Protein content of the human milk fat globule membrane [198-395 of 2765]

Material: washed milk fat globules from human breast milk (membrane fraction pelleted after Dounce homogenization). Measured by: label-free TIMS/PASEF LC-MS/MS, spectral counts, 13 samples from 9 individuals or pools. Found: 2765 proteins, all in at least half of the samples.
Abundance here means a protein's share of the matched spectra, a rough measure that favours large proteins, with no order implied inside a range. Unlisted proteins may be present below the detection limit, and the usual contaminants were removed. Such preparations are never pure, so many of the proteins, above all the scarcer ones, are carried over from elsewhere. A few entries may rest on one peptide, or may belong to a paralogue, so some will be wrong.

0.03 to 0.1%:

| Symbol | Name | Known location |
| --- | --- | --- |
| ABHD17C | Alpha/beta hydrolase domain-containing protein 17C | recycling endosome membrane and cell projection |
| ACAA1 | 3-ketoacyl-CoA thiolase, peroxisomal | peroxisome |
| ACOX1 | Peroxisomal acyl-coenzyme A oxidase 1 | peroxisome |
| ACTC1 | Actin, alpha cardiac muscle 1 | cytoplasm and cytoskeleton |
| ACTN1 | Alpha-actinin-1 | cytoplasm and cytoskeleton |
| ACTR1A | Alpha-centractin | cytoplasm and cytoskeleton |
| ACTR3 | Actin-related protein 3 | cytoplasm and cytoskeleton |
| AK1 | Adenylate kinase isoenzyme 1 | cytoplasm |
| AKR1C3 | Aldo-keto reductase family 1 member C3 | cytoplasm |
| ALDH1L1 | Cytosolic 10-formyltetrahydrofolate dehydrogenase | cytoplasm and cytosol |
| ALDH7A1 | Alpha-aminoadipic semialdehyde dehydrogenase | cytoplasm and cytosol |
| ANKRD13A | Ankyrin repeat domain-containing protein 13A | cell membrane and late endosome |
| ANPEP | Aminopeptidase N | cell membrane |
| ANXA1 | Annexin A1 | nucleus and cytoplasm |
| APOE | Apolipoprotein E | secreted and extracellular space |
| APRT | Adenine phosphoribosyltransferase | cytoplasm |
| ASPH | Aspartyl/asparaginyl beta-hydroxylase | endoplasmic reticulum and sarcoplasmic reticulum membrane |
| ATL3 | Atlastin-3 | endoplasmic reticulum |
| ATP5F1A | ATP synthase F(1) complex subunit alpha, mitochondrial | mitochondrion and cell membrane |
| ATP6V1A | V-type proton ATPase catalytic subunit A | cytoplasm and cytosol |
| ATP6V1B2 | V-type proton ATPase subunit B, brain isoform | apical cell membrane and melanosome |
| AUP1 | Lipid droplet-regulating VLDL assembly factor AUP1 | endoplasmic reticulum and lipid droplet |
| BMP1 | Bone morphogenetic protein 1 | Golgi and secreted |
| BSG | Basigin | melanosome and cell membrane |
| C3 | Complement C3 | secreted and cell surface |
| CAPN1 | Calpain-1 catalytic subunit | cytoplasm and cell membrane |
| CAPNS1 | Calpain small subunit 1 | cytoplasm and cell membrane |
| CCDC47 | PAT complex subunit CCDC47 | endoplasmic reticulum and rough endoplasmic reticulum membrane |
| CCT2 | T-complex protein 1 subunit beta | cytoplasm |
| CCT3 | T-complex protein 1 subunit gamma | cytoplasm |
| CCT5 | T-complex protein 1 subunit epsilon | cytoplasm and cytoskeleton |
| CCT6A | T-complex protein 1 subunit zeta | cytoplasm |
| CCT7 | T-complex protein 1 subunit eta | cytoplasm |
| CEACAM1 | Cell adhesion molecule CEACAM1 | cell membrane and lateral cell membrane |
| CFL1 | Cofilin-1 | nucleus and cytoplasm |
| CHID1 | Chitinase domain-containing protein 1 | secreted and lysosome |
| CHP1 | Calcineurin B homologous protein 1 | nucleus and cytoplasm |
| CIB1 | Calcium and integrin-binding protein 1 | membrane and cell membrane |
| COMT | Catechol O-methyltransferase | cytoplasm and cell membrane |
| COPG1 | Coatomer subunit gamma-1 | cytoplasm and Golgi |
| CPNE3 | Copine-3 | nucleus and cytoplasm |
| CSN2 | Beta-casein | secreted |
| CYBRD1 | Plasma membrane ascorbate-dependent reductase CYBRD1 | cell membrane and apical cell membrane |
| DAB2 | Disabled homolog 2 | cytoplasm and cytoplasmic vesicle |
| DCTN1 | Dynactin subunit 1 | cytoplasm and cytoskeleton |
| DNAJA1 | DnaJ homolog subfamily A member 1 | membrane and cytoplasm |
| DNAJC3 | DnaJ homolog subfamily C member 3 | endoplasmic reticulum |
| DPYSL2 | Dihydropyrimidinase-related protein 2 | cytoplasm and cytosol |
| DPYSL3 | Dihydropyrimidinase-related protein 3 | cytoplasm and cell projection |
| DYNC1I2 | Cytoplasmic dynein 1 intermediate chain 2 | cytoplasm and cytoskeleton |
| EEF1G | Elongation factor 1-gamma |  |
| EFR3A | Protein EFR3 homolog A | cell membrane and cytoplasm |
| EHHADH | Peroxisomal bifunctional enzyme | peroxisome |
| EIF3A | Eukaryotic translation initiation factor 3 subunit A | cytoplasm |
| EIF3C | Eukaryotic translation initiation factor 3 subunit C | cytoplasm |
| EIF3M | Eukaryotic translation initiation factor 3 subunit M | cytoplasm |
| EMC1 | ER membrane protein complex subunit 1 | endoplasmic reticulum |
| EPHX1 | Epoxide hydrolase 1 | microsome membrane and endoplasmic reticulum |
| ERAP1 | Endoplasmic reticulum aminopeptidase 1 | endoplasmic reticulum |
| ERP29 | Endoplasmic reticulum resident protein 29 | endoplasmic reticulum and melanosome |
| ESYT1 | Extended synaptotagmin-1 | endoplasmic reticulum and cell membrane |
| FAM114A1 | Protein NOXP20 | cytoplasm |
| FDFT1 | Squalene synthase | endoplasmic reticulum |
| FGG | Fibrinogen gamma chain | secreted |
| FKBP11 | Peptidyl-prolyl cis-trans isomerase FKBP11 | membrane |
| FKBP4 | Peptidyl-prolyl cis-trans isomerase FKBP4 | cytoplasm and cytosol |
| FLOT2 | Flotillin-2 | cell membrane and membrane |
| FRK | Tyrosine-protein kinase FRK | cytoplasm and nucleus |
| FTH1 | Ferritin heavy chain | cytoplasm and lysosome |
| GALE | UDP-glucose 4-epimerase |  |
| GMDS | GDP-mannose 4,6 dehydratase |  |
| GNAI3 | Guanine nucleotide-binding protein G(i) subunit alpha-3 | cytoplasm and cell membrane |
| GNAQ | Guanine nucleotide-binding protein G(q) subunit alpha | cell membrane and Golgi |
| GSTK1 | Glutathione S-transferase kappa 1 | peroxisome |
| HDLBP | Vigilin | cytoplasm and nucleus |
| HEBP1 | Heme-binding protein 1 | cytoplasm |
| HLA-C | HLA class I histocompatibility antigen, C alpha chain | cell membrane and endoplasmic reticulum |
| HLA-DRB1 | HLA class II histocompatibility antigen, DRB1 beta chain | cell membrane and endoplasmic reticulum |
| HSD17B7 | 3-keto-steroid reductase/17-beta-hydroxysteroid dehydrogenase 7 | endoplasmic reticulum |
| HSD3B7 | 3 beta-hydroxysteroid dehydrogenase type 7 | endoplasmic reticulum |
| HSPA1A/HSPA1B | Heat shock 70 kDa protein 1A | cytoplasm and nucleus |
| HSPB1 | Heat shock protein beta-1 | cytoplasm and nucleus |
| HSPD1 | 60 kDa heat shock protein, mitochondrial | mitochondrion |
| IDH1 | Isocitrate dehydrogenase [NADP] cytoplasmic | cytoplasm and cytosol |
| IGHM | Immunoglobulin heavy constant mu | secreted and cell membrane |
| IGKC | Immunoglobulin kappa constant | secreted and cell membrane |
| IMPDH2 | Inosine-5'-monophosphate dehydrogenase 2 | cytoplasm and nucleus |
| ITPR1 | Inositol 1,4,5-trisphosphate-gated calcium channel ITPR1 | endoplasmic reticulum and cytoplasmic vesicle |
| KCTD14 | BTB/POZ domain-containing protein KCTD14 |  |
| KIF5B | Kinesin-1 heavy chain | cytoplasm and cytoskeleton |
| LARS1 | Leucine--tRNA ligase, cytoplasmic | cytoplasm |
| LMAN2 | Vesicular integral-membrane protein VIP36 | endoplasmic reticulum and Golgi |
| LRRC59 | Leucine-rich repeat-containing protein 59 | microsome membrane and endoplasmic reticulum |
| MARCKS | Myristoylated alanine-rich C-kinase substrate | cell membrane and cytoplasm |
| MGST1 | Microsomal glutathione S-transferase 1 | endoplasmic reticulum and mitochondrion |
| MYADM | Myeloid-associated differentiation marker | membrane |
| NAMPT | Nicotinamide phosphoribosyltransferase | nucleus and cytoplasm |
| NAPG | Gamma-soluble NSF attachment protein | membrane and Golgi |
| NCLN | BOS complex subunit NCLN | endoplasmic reticulum |
| NCSTN | Nicastrin | membrane and cytoplasmic vesicle membrane |
| NDRG1 | Protein NDRG1 | cytoplasm and cytosol |
| NDRG2 | Protein NDRG2 | cytoplasm and perinuclear region |
| NME1 | Nucleoside diphosphate kinase A | cytoplasm and nucleus |
| NSF | Vesicle-fusing ATPase | cytoplasm |
| NUCB2 | Nucleobindin-2 | Golgi and membrane |
| PABPC1 | Polyadenylate-binding protein 1 | cytoplasm and stress granule |
| PADI2 | Protein-arginine deiminase type-2 | cytoplasm |
| PARK7 | Parkinson disease protein 7 | cell membrane and cytoplasm |
| PATJ | InaD-like protein | cell junction and tight junction |
| PCBP1 | Poly(rC)-binding protein 1 | nucleus and cytoplasm |
| PDCD6IP | Programmed cell death 6-interacting protein | cytoplasm and cytosol |
| PDXK | Pyridoxal kinase | cytoplasm and cytosol |
| PEBP1 | Phosphatidylethanolamine-binding protein 1 | cytoplasm |
| PFKL | ATP-dependent 6-phosphofructokinase, liver type | cytoplasm |
| PGAM1 | Phosphoglycerate mutase 1 |  |
| PGD | 6-phosphogluconate dehydrogenase, decarboxylating | cytoplasm |
| PGRMC1 | Membrane-associated progesterone receptor component 1 | microsome membrane and smooth endoplasmic reticulum membrane |
| PIEZO1 | Piezo-type mechanosensitive ion channel component 1 | endoplasmic reticulum and cell membrane |
| PKM | Pyruvate kinase PKM | cytoplasm and nucleus |
| POR | NADPH--cytochrome P450 reductase | endoplasmic reticulum |
| PPA1 | Inorganic pyrophosphatase | cytoplasm |
| PPIB | Peptidyl-prolyl cis-trans isomerase B | virion and endoplasmic reticulum |
| PRKCSH | Glucosidase 2 subunit beta | endoplasmic reticulum |
| PRPS2 | Ribose-phosphate pyrophosphokinase 2 |  |
| PSMD1 | 26S proteasome non-ATPase regulatory subunit 1 |  |
| PSMD3 | 26S proteasome non-ATPase regulatory subunit 3 |  |
| PSMD6 | 26S proteasome non-ATPase regulatory subunit 6 |  |
| PSMD7 | 26S proteasome non-ATPase regulatory subunit 7 |  |
| PTBP1 | Polypyrimidine tract-binding protein 1 | nucleus |
| QARS1 | Glutamine--tRNA ligase | cytoplasm and cytosol |
| RAB10 | Ras-related protein Rab-10 | cytoplasmic vesicle membrane and Golgi |
| RAB14 | Ras-related protein Rab-14 | recycling endosome and early endosome membrane |
| RAB1B | Ras-related protein Rab-1B | cytoplasm and membrane |
| RAB21 | Ras-related protein Rab-21 | endoplasmic reticulum and Golgi |
| RAB25 | Ras-related protein Rab-25 | cell membrane and cytoplasmic vesicle |
| RAB35 | Ras-related protein Rab-35 | cell membrane and membrane |
| RAB5A | Ras-related protein Rab-5A | cell membrane and early endosome membrane |
| RAB5B | Ras-related protein Rab-5B | cell membrane and early endosome membrane |
| RAB5C | Ras-related protein Rab-5C | cell membrane and early endosome membrane |
| RAB7A | Ras-related protein Rab-7a | cytoplasmic vesicle and phagosome membrane |
| RAB9A | Ras-related protein Rab-9A | cell membrane and endoplasmic reticulum |
| RACK1 | Small ribosomal subunit protein RACK1 | cell membrane and cytoplasm |
| RBP1 | Retinol-binding protein 1 | cytoplasm and lipid droplet |
| RDH11 | Retinol dehydrogenase 11 | endoplasmic reticulum |
| RHOBTB3 | Rho-related BTB domain-containing protein 3 | Golgi |
| RPL17 | Large ribosomal subunit protein uL22 | cytoplasm |
| RPL7 | Large ribosomal subunit protein uL30 | cytoplasm |
| RPL7A | Large ribosomal subunit protein eL8 | cytoplasm |
| RPL8 | Large ribosomal subunit protein uL2 | cytoplasm |
| RPLP0 | Large ribosomal subunit protein uL10 | nucleus and cytoplasm |
| RPS27A | Ubiquitin-ribosomal protein eS31 fusion protein | cytoplasm and nucleus |
| RPS3 | Small ribosomal subunit protein uS3 | cytoplasm and nucleus |
| RPS3A | Small ribosomal subunit protein eS1 | cytoplasm and nucleus |
| RPS7 | Small ribosomal subunit protein eS7 | cytoplasm and cytoskeleton |
| RPSA | Small ribosomal subunit protein uS2 | cell membrane and cytoplasm |
| RRAS | Ras-related protein R-Ras | cell membrane |
| RRAS2 | Ras-related protein R-Ras2 | cell membrane and Golgi |
| SACM1L | Phosphatidylinositol-3-phosphatase SAC1 | endoplasmic reticulum and Golgi |
| SCARB1 | Scavenger receptor class B member 1 | cell membrane and membrane |
| SEC14L1 | SEC14-like protein 1 | cytoplasm and Golgi |
| SEC22B | Vesicle-trafficking protein SEC22b | endoplasmic reticulum and Golgi |
| SERPINH1 | Serpin H1 | endoplasmic reticulum |
| SH3BP4 | SH3 domain-binding protein 4 | membrane and clathrin-coated pit |
| SIRPA | Tyrosine-protein phosphatase non-receptor type substrate 1 | membrane |
| SLC15A2 | Solute carrier family 15 member 2 | apical cell membrane and cytoplasmic vesicle |
| SLC16A1 | Monocarboxylate transporter 1 | cell membrane and basolateral cell membrane |
| SLC1A5 | Neutral amino acid transporter B(0) | cell membrane and melanosome |
| SLC44A2 | Choline transporter-like protein 2 | cell membrane and mitochondrion |
| SLC6A14 | Sodium- and chloride-dependent neutral and basic amino acid transporter B(0+) | membrane and apical cell membrane |
| SLC9A1 | Sodium/hydrogen exchanger 1 | cell membrane and basolateral cell membrane |
| SMPDL3B | Acid sphingomyelinase-like phosphodiesterase 3b | secreted and cell membrane |
| SPCS2 | Signal peptidase complex subunit 2 | endoplasmic reticulum |
| SPP1 | Osteopontin | secreted |
| SPTAN1 | Spectrin alpha chain, non-erythrocytic 1 | cytoplasm and cytoskeleton |
| SPTBN1 | Spectrin beta chain, non-erythrocytic 1 | cytoplasm and cytoskeleton |
| SSR1 | Translocon-associated protein subunit alpha | endoplasmic reticulum |
| SSR4 | Translocon-associated protein subunit delta | endoplasmic reticulum |
| STAT3 | Signal transducer and activator of transcription 3 | cytoplasm and nucleus |
| STT3B | Dolichyl-diphosphooligosaccharide--protein glycosyltransferase subunit STT3B | endoplasmic reticulum |
| SYK | Tyrosine-protein kinase SYK | cell membrane and cytoplasm |
| SYTL1 | Synaptotagmin-like protein 1 | cell membrane |
| TCP1 | T-complex protein 1 subunit alpha | cytoplasm and cytosol |
| TECR | Very-long-chain enoyl-CoA reductase | endoplasmic reticulum |
| TKT | Transketolase |  |
| TM9SF2 | Transmembrane 9 superfamily member 2 | endosome membrane and Golgi |
| TMC4 | Voltage-gated chloride channel TMC4 | membrane |
| TMED10 | Transmembrane emp24 domain-containing protein 10 | endoplasmic reticulum and Golgi |
| TMED7 | Transmembrane emp24 domain-containing protein 7 | endoplasmic reticulum and Golgi |
| TPI1 | Triosephosphate isomerase | cytoplasm |
| TUBB | Tubulin beta chain | cytoplasm and cytoskeleton |
| UBA1 | Ubiquitin-like modifier-activating enzyme 1 | cytoplasm and mitochondrion |
| UFL1 | E3 UFM1-protein ligase 1 | endoplasmic reticulum and cytoplasm |
| VAPA | Vesicle-associated membrane protein-associated protein A | endoplasmic reticulum and cell membrane |
| VARS1 | Valine--tRNA ligase |  |
| VPS35 | Vacuolar protein sorting-associated protein 35 | cytoplasm and membrane |
| WDR1 | WD repeat-containing protein 1 | cytoplasm and cytoskeleton |
| YWHAZ | 14-3-3 protein zeta/delta | cytoplasm and melanosome |
| ZDHHC20 | Palmitoyltransferase ZDHHC20 | Golgi and cell membrane |